Title: RHOG (Rho-related GTP-binding protein RhoG) in Homo sapiens (entries 1 to 262 of 1050)

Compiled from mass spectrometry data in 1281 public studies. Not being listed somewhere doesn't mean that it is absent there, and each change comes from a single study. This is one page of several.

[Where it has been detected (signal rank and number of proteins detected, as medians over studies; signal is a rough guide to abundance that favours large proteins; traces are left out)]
• skin mast cells | rank 78 of 2900 (1 study)
• CD8+ CAR-T cells | rank 140 of 6400 (1 study)
• adipose tissue mast cells | rank 120 of 3000 (1 study)
• mature monocyte-derived dendritic cells | rank 200 of 3800 (1 study)
• monocyte-derived mature dendritic cells | rank 200 of 3900 (1 study)
• skin-derived mast cells | rank 210 of 4100 (1 study)
• microglia | rank 290 of 7200 (1 study)
• mature monocyte-derived dendritic cells (Homo sapiens with human herpesvirus 1) | rank 210 of 3800 (1 study)
• monocyte-derived mature dendritic cells (Homo sapiens with Human alphaherpesvirus 1) | rank 220 of 3900 (1 study)
• blood neutrophils | rank 200 of 3500 (10 studies, middle half 140 to 250)
• monocyte-derived mature dendritic cells (Homo sapiens with Human alphaherpesvirus 2) | rank 220 of 3900 (1 study)
• mature monocyte-derived dendritic cells (Homo sapiens with human herpesvirus 2) | rank 230 of 3800 (1 study)
• monocyte-derived dendritic cells | rank 180 of 2100 (1 study)
• neutrophils | rank 220 of 3100 (4 studies, 160 to 1700)
• monocytes | rank 220 of 2900 (4 studies, 130 to 500)
• monocytes (Homo sapiens with Zika virus) | rank 220 of 2800 (1 study)
• activated CD4+ T cells | rank 270 of 3400 (1 study)
• MUTZ-3 cells | rank 310 of 4200 (1 study)
• induced regulatory T cells | rank 290 of 3500 (1 study)
• brain organoids (Homo sapiens with Oropouche virus) | rank 360 of 5200 (1 study)
• iPSC-derived microglia | rank 340 of 4800 (4 studies, 260 to 430)
• leukemic stem/progenitor cells | rank 440 of 7800 (1 study)
• intermediate monocytes | rank 320 of 4100 (1 study)
• vertebra | rank 380 of 5700 (1 study)
• CD4+ T cells | rank 370 of 5200 (4 studies, 280 to 700)
• brainstem | rank 340 of 4000 (1 study)
• naive B cells | rank 340 of 3300 (2 studies, 300 to 380)
• intrahepatic cholangiocarcinoma cell lines | rank 320 of 2700 (1 study)
• mobilized peripheral blood CD34+ cells | rank 590 of 8300 (1 study)
• BLM cells | rank 580 of 7700 (1 study)
• OCI-AML5 cells | rank 510 of 5900 (1 study)
• macrophages | rank 420 of 3600 (2 studies, 140 to 700)
• low-density neutrophils | rank 400 of 3200 (1 study)
• PEER cells | rank 410 of 3400 (1 study)
• bone marrow | rank 440 of 3800 (2 studies, 330 to 550)
• pelvis | rank 530 of 5400 (1 study)
• circulating osteoprogenitor cells | rank 380 of 2900 (1 study)
• T cells | rank 440 of 3700 (7 studies, 210 to 990)
• iPSC-derived macrophages | rank 480 of 4500 (4 studies, 150 to 630)
• bile duct | rank 490 of 4600 (1 study)
• CCRF-CEM cells | rank 440 of 3600 (1 study)
• CD4+ CAR-T cells | rank 530 of 5100 (1 study)
• OCI-AML3 cells | rank 500 of 4300 (3 studies, 480 to 650)
• peripheral blood leukemia cells | rank 570 of 5600 (3 studies, 430 to 630)
• OCI-AML2 cells | rank 550 of 5200 (2 studies, 360 to 740)
• peripheral blood AML blasts | rank 570 of 5500 (1 study)
• CD4+CCR6+ T cells | rank 540 of 5000 (1 study)
• AML blasts | rank 590 of 5800 (2 studies, 440 to 740)
• gingival crevicular fluid (Homo sapiens with microbial community) | rank 390 of 2500 (1 study)
• UT-7 cells | rank 600 of 5900 (1 study)
• memory T cells | rank 580 of 5500 (1 study)
• peripheral blood mononuclear cells | rank 610 of 5900 (5 studies, 190 to 1300)
• tonsil | rank 480 of 3600 (2 studies, 450 to 500)
• SKM-1 cells | rank 620 of 6000 (1 study)
• SK-HEP-1 cells | rank 490 of 3600 (1 study)
• sputum | rank 420 of 2600 (1 study)
• NB4 cells | rank 580 of 4900 (2 studies, 450 to 710)
• TEX cells | rank 680 of 6800 (1 study)
• seminal vesicle | rank 360 of 1800 (1 study)
• monocyte-derived macrophages | rank 560 of 4300 (9 studies, middle half 360 to 680)
• vertebra bone marrow | rank 630 of 5400 (1 study)
• 2-cell embryo | rank 670 of 6100 (1 study)
• PLB-985 cells | rank 660 of 5900 (1 study)
• naive T cells | rank 630 of 5400 (1 study)
• MEG-01 cells | rank 730 of 7300 (2 studies, 640 to 820)
• leukocytes | rank 260 of 880 (1 study)
• CD8+ T cells | rank 450 of 2600 (3 studies, 250 to 500)
• temporal lobe | rank 540 of 3800 (1 study)
• ML-2 cells | rank 680 of 5800 (1 study)
• HL-60 cells | rank 610 of 4600 (6 studies, 400 to 1100)
• KG-1 cells | rank 700 of 6000 (1 study)
• HEL cells | rank 670 of 5500 (1 study)
• regulatory T cells | rank 500 of 3100 (1 study)
• thoracic aorta | rank 750 of 6800 (1 study)
• LOUCY cells | rank 550 of 3600 (1 study)
• Mono-Mac-6 cells | rank 710 of 6000 (1 study)
• HMy2.C1R cells | rank 820 of 7700 (1 study)
• SK-MEL-147 cells | rank 830 of 8000 (1 study)
• P12-ICHIKAWA cells | rank 540 of 3300 (1 study)
• Jurkat cells | rank 740 of 5900 (18 studies, middle half 510 to 880)
• HFE145 cells | rank 470 of 2400 (1 study)
• occipital cortex | rank 600 of 3800 (1 study)
• HSB-2 cells | rank 560 of 3300 (1 study)
• MV4-11 cells | rank 780 of 6300 (6 studies, 390 to 980)
• CD3+ T cells | rank 550 of 3100 (1 study)
• MOLT-16 cells | rank 580 of 3400 (1 study)
• skin organoid epidermis | rank 840 of 7100 (1 study)
• THP-1 macrophages | rank 630 of 4000 (10 studies, middle half 530 to 820)
• germinal vesicle oocytes | rank 780 of 6000 (1 study)
• RCC4 cells | rank 800 of 6300 (1 study)
• SET-2 cells | rank 780 of 5900 (1 study)
• valve interstitial cells | rank 880 of 7600 (1 study)
• conventional CD4+ T cells | rank 560 of 3000 (1 study)
• ALL-SIL cells | rank 590 of 3300 (1 study)
• Ewing sarcoma cells | rank 880 of 7300 (1 study)
• THP-1 cells (Homo sapiens with Semliki Forest virus) | rank 730 of 4900 (1 study)
• blastocyst | rank 800 of 5800 (1 study)
• PL-21 cells | rank 800 of 5700 (1 study)
• white matter | rank 540 of 2600 (5 studies, 140 to 990)
• parietal cortex | rank 640 of 3700 (1 study)
• HMC3 cells | rank 950 of 8100 (2 studies, 810 to 1100)
• ME-1 cells | rank 810 of 5800 (1 study)
• CD34+ hematopoietic stem/progenitor cells | rank 900 of 7000 (1 study)
• intervertebral disc (Homo sapiens with Mycobacterium tuberculosis) | rank 400 of 1400 (1 study)
• carotid artery | rank 510 of 2200 (1 study)
• NCI-H1975 cells | rank 980 of 7900 (1 study)
• adrenal gland | rank 880 of 6300 (3 studies, 860 to 3900)
• nasal secretions | rank 420 of 1400 (1 study)
• hematopoietic stem cells | rank 660 of 3500 (1 study)
• peripheral blood leukocytes | rank 720 of 4100 (1 study)
• liver metastasis | rank 950 of 7000 (1 study)
• anus | rank 580 of 2600 (1 study)
• AML cells | rank 880 of 6000 (3 studies, 320 to 940)
• ileum | rank 680 of 3500 (1 study)
• induced hepatocytes | rank 880 of 5900 (1 study)
• A549 cells (Homo sapiens with Simian adenovirus Y25 with Severe acute respiratory syndrome coronavirus 2) | rank 920 of 6400 (1 study)
• MOLM-13 cells | rank 810 of 4800 (4 studies, 490 to 930)
• MM6 cells | rank 900 of 5900 (1 study)
• SIG-M5 cells | rank 900 of 5800 (1 study)
• appendix | rank 530 of 2000 (1 study)
• aortic valve | rank 740 of 3800 (1 study)
• kidney endothelial cells | rank 1100 of 8500 (1 study)
• sonicate fluid | rank 630 of 2700 (1 study)
• HPB-ALL cells | rank 680 of 3200 (1 study)
• cardiac endothelial cells | rank 1100 of 8400 (1 study)
• NCI-H2030 cells | rank 910 of 5600 (2 studies, 440 to 1400)
• HEL92.1.7 cells | rank 940 of 5800 (1 study)
• THP-1 cells (Homo sapiens with Mycobacterium marinum) | rank 680 of 3100 (1 study)
• blood outgrowth endothelial cells | rank 1100 of 8300 (1 study)
• blood | rank 720 of 3400 (1 study)
• WM239A cells | rank 1100 of 7200 (1 study)
• Kasumi-1 cells | rank 840 of 4500 (3 studies, 800 to 930)
• A431/CCKBR cells | rank 740 of 3500 (1 study)
• Caki-1 cells | rank 730 of 3400 (1 study)
• lung endothelial cells | rank 1200 of 8500 (1 study)
• 1321N1 cells | rank 1300 of 11000 (1 study)
• ECRF24 cells | rank 730 of 3300 (1 study)
• KG-1a cells | rank 990 of 6000 (1 study)
• skull | rank 830 of 4200 (2 studies, 520 to 1100)
• rectal cancer | rank 810 of 4000 (1 study)
• uterine fluid | rank 630 of 2400 (1 study)
• pancreatic tumor | rank 920 of 5100 (4 studies, 500 to 1600)
• skeletal muscle myotubes | rank 760 of 3400 (2 studies, 630 to 880)
• CD8+ T cell clones | rank 710 of 2800 (1 study)
• THP-1 cells | rank 890 of 4400 (19 studies, middle half 640 to 1100)
• platelets | rank 800 of 3500 (5 studies, 400 to 2000)
• LX-2 cells | rank 1200 of 7300 (2 studies, 750 to 1600)
• liver endothelial cells | rank 1200 of 8400 (1 study)
• SUP-T1 cells | rank 700 of 2700 (2 studies, 540 to 870)
• Panc-1 cells | rank 1000 of 5900 (7 studies, 470 to 1500)
• U1 cells (Homo sapiens with Human immunodeficiency virus 1) | rank 1100 of 6400 (1 study)
• high-grade glioma | rank 920 of 4600 (1 study)
• gastric tumor tissue immune cells | rank 550 of 1600 (1 study)
• dermal fibroblasts | rank 1000 of 5300 (10 studies, middle half 900 to 1300)
• melanoma tumor | rank 710 of 2700 (1 study)
• femoral artery | rank 830 of 3600 (1 study)
• HCCLM3 cells | rank 1000 of 5800 (1 study)
• placenta barrier model | rank 1100 of 7000 (1 study)
• brain | rank 920 of 4500 (4 studies, 530 to 1700)
• surgical drain fluid | rank 570 of 1700 (1 study)
• PEO1 cells | rank 1100 of 6300 (1 study)
• iris | rank 740 of 2800 (1 study)
• cerebral cortex | rank 1000 of 5500 (5 studies, 500 to 2200)
• synovial fibroblasts | rank 1100 of 6000 (1 study)
• thyroid | rank 650 of 2100 (2 studies, 510 to 780)
• pelvis bone marrow | rank 1100 of 5500 (1 study)
• craniopharyngioma | rank 860 of 3600 (1 study)
• bone marrow mesenchymal stromal cells | rank 1000 of 4800 (2 studies, 880 to 1100)
• Hs 766T cells | rank 750 of 2700 (1 study)
• carotid atherosclerotic plaque | rank 800 of 3000 (2 studies, 630 to 960)
• LM3 cells | rank 1100 of 5300 (1 study)
• endothelial colony forming cells | rank 1300 of 8300 (1 study)
• spleen | rank 820 of 3200 (1 study)
• substantia nigra | rank 820 of 3200 (4 studies, 350 to 1300)
• ovary | rank 870 of 3600 (2 studies, 610 to 1100)
• U937 cells | rank 1100 of 5400 (6 studies, 540 to 2000)
• amniotic fluid cells | rank 760 of 2700 (1 study)
• SK-MEL-28 cells | rank 1200 of 7000 (2 studies)
• K562 cells | rank 1100 of 5900 (24 studies, middle half 660 to 1500)
• EOL-1 cells | rank 1100 of 5900 (1 study)
• brain endothelial cells | rank 1400 of 8500 (1 study)
• prostate | rank 1000 of 4700 (2 studies, 450 to 1600)
• glioblastoma cells | rank 1200 of 6400 (5 studies, 560 to 3700)
• C3A cells | rank 890 of 3400 (1 study)
• SW1463 cells | rank 1400 of 8600 (1 study)
• ARPE-19 cells | rank 1200 of 6600 (2 studies, 320 to 2100)
• Hs 578T cells | rank 1200 of 5800 (1 study)
• pericytes | rank 1200 of 6500 (1 study)
• pancreatic stellate cells | rank 1000 of 4200 (1 study)
• limbal epithelial stem cells | rank 990 of 4100 (1 study)
• KGN cells | rank 980 of 4100 (3 studies, 980 to 1100)
• saliva | rank 490 of 990 (2 studies, 450 to 520)
• entorhinal cortex | rank 1100 of 4800 (1 study)
• lung tumor | rank 1100 of 4700 (5 studies, 540 to 1500)
• osteoblasts | rank 1300 of 7100 (1 study)
• 143B cells | rank 1100 of 4500 (1 study)
• SD-1 cells | rank 1200 of 5700 (1 study)
• H460 cells | rank 1300 of 6500 (1 study)
• A549-ACE2 cells (Homo sapiens with Severe acute respiratory syndrome-related coronavirus) | rank 1200 of 5700 (1 study)
• skin tumor | rank 1300 of 6500 (1 study)
• OVCAR-3 cells | rank 1500 of 8700 (2 studies, 1100 to 1900)
• endometrium | rank 1000 of 4000 (1 study)
• SW620 cells | rank 1300 of 6500 (5 studies, 1000 to 3400)
• hippocampus | rank 1000 of 4100 (4 studies, 770 to 1400)
• SU.86.86 cells | rank 1400 of 7900 (1 study)
• SK-OV-3 cells | rank 1100 of 4400 (4 studies, 900 to 1400)
• lymphoblastoid cells | rank 980 of 3600 (2 studies, 740 to 1200)
• bone marrow mesenchymal progenitor cells | rank 960 of 3500 (1 study)
• glioblastoma stem cells | rank 890 of 2900 (2 studies, 580 to 1200)
• chronic lymphocytic leukemia cells | rank 1000 of 3800 (3 studies, 540 to 1200)
• ovarian tumor | rank 1400 of 7300 (3 studies, 1000 to 1600)
• thymus | rank 910 of 3100 (1 study)
• OV231 cells | rank 1400 of 7200 (1 study)
• CA1 region of hippocampus | rank 1200 of 5300 (1 study)
• A431 cells | rank 1300 of 6200 (4 studies, 740 to 1800)
• SUIT-2 cells | rank 830 of 2500 (1 study)
• SKOV3-IP1 cells | rank 1300 of 6300 (1 study)
• iPSC-derived midbrain progenitor cells | rank 1400 of 6700 (1 study)
• HMEC-1 cells | rank 960 of 3300 (1 study)
• jejunal enterocytes | rank 1300 of 6200 (1 study)
• bladder cancer cell lines | rank 1200 of 4900 (1 study)
• adipose-derived stem cells | rank 930 of 3100 (1 study)
• T-ALL cells | rank 1200 of 4800 (2 studies, 250 to 2100)
• T24 cells | rank 1300 of 6400 (2 studies, 980 to 1700)
• cervical squamous cell carcinoma cells | rank 1400 of 6300 (1 study)
• SW48 cells | rank 990 of 3400 (1 study)
• intervertebral disc | rank 630 of 1400 (1 study)
• medulla oblongata | rank 930 of 2900 (1 study)
• IMR-90 cells | rank 1500 of 7500 (1 study)
• colon | rank 1100 of 4300 (8 studies, middle half 1000 to 1300)
• teratoma | rank 1000 of 3400 (1 study)
• subcutaneous adipose tissue | rank 1100 of 3900 (2 studies, 980 to 1200)
• skin fibroblasts | rank 1100 of 4100 (9 studies, middle half 860 to 1500)
• pancreatic tumor stroma | rank 760 of 1900 (1 study)
• anterior lens capsule | rank 1300 of 5500 (1 study)
• meibomian gland carcinoma cells | rank 1100 of 3800 (1 study)
• acute myeloid leukemia cells | rank 1200 of 4300 (1 study)
• bone marrow mesenchymal stem cells | rank 1100 of 4000 (3 studies, 400 to 2400)
• ACHN cells | rank 1000 of 3400 (1 study)
• pericytes (Homo sapiens with Severe acute respiratory syndrome coronavirus 2) | rank 1400 of 6500 (1 study)
• thrombus | rank 860 of 2300 (1 study)
• A-498 cells | rank 1300 of 5300 (2 studies, 700 to 1900)
• granulosa cells | rank 1100 of 4000 (4 studies, 850 to 1400)
• U-87 MG cells | rank 1500 of 7400 (3 studies, 760 to 2600)
• colon goblet cells | rank 1500 of 6800 (1 study)
• BxPC-3 cells | rank 880 of 2400 (1 study)
• H4 cells | rank 1300 of 5100 (1 study)
• pheochromocytoma cells | rank 1100 of 3600 (1 study)
• astrocytes | rank 1400 of 5600 (1 study)
• perirhinal cortex | rank 1300 of 4900 (1 study)
• lentoid bodies | rank 1700 of 8700 (1 study)
• MDA-MB-231 cells | rank 1200 of 4500 (35 studies, middle half 1000 to 1800)
• Merkel cell carcinoma xenograft tumor (Homo sapiens with Mus musculus) | rank 1900 of 11000 (1 study)
• PL45 cells | rank 910 of 2500 (1 study)
• bone marrow leukemic blasts | rank 850 of 2200 (1 study)
• umbilical cord blood | rank 860 of 2200 (1 study)
• meningioma | rank 600 of 1100 (1 study)
• A549 cells (Homo sapiens with Influenza B virus) | rank 1300 of 5300 (1 study)
• PSN1 cells | rank 1700 of 8900 (1 study)
• umbilical vein endothelial cells | rank 1200 of 4100 (6 studies, 120 to 2200)
• tumor | rank 1400 of 6200 (1 study)
• proximal tubular epithelial cells | rank 1500 of 6400 (1 study)